A0A0G2L559 Dynamin-type G domain-containing protein, Danio rerio

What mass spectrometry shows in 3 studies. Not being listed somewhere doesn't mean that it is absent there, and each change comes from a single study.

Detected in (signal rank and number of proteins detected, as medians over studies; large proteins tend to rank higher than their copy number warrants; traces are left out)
  larva [no. 910 of 6000 (1 study)]
  eye [no. 800 of 2700 (1 study)]
  larval trunk [no. 4400 of 6800 (1 study)]